# yoaB RutC family protein YoaB, Escherichia coli [P0AEB7]

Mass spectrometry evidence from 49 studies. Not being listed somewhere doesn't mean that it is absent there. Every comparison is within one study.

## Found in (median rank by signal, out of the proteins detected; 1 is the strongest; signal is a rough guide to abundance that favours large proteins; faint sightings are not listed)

* cultured cells (Escherichia coli with Escherichia phage hildybeyeler) [no. 400 of 2400 (1 study)]
* cultured cells (Escherichia coli with Escherichia virus T7) [no. 730 of 2700 (1 study)]
* cultured cells [no. 670 of 1900 (43 studies, middle half 440 to 860)]
* cultured cells (Escherichia coli with Eggerthella lenta) [no. 610 of 1300 (1 study)]
* biofilm [no. 1300 of 2400 (1 study)]

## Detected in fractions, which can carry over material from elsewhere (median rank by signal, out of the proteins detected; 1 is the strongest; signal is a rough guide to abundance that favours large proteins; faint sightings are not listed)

* cultured cells, insoluble fraction [no. 260 of 2100 (1 study)]
* cultured cells, soluble fraction [no. 350 of 2100 (1 study)]

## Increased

* Escherichia coli K-12 MG1655 cells | L31 deletion vs wild type | 1.6-fold (n=3)
* Escherichia coli cells | pta mutant vs wild type | 5-fold (n=3)
* Escherichia coli clinical strain MS14387 cells | human serum vs RPMI medium, 2 h | 2-fold (n=6)
* human SNU-C5 colorectal cancer cells | EPEC-0 infection (2 h) vs uninfected | 12-fold (n=2)
* human SNU-C5 colorectal cancer cells | EPEC-1 infection (2 h) vs uninfected | 63-fold (n=2)
* human SNU-C5 colorectal cancer cells | EPEC-2 infection (2 h) vs uninfected | 52-fold (n=2)
* human SNU-C5 colorectal cancer cells | EPEC-1 TirAA infection (2 h) vs uninfected | 72-fold (n=2)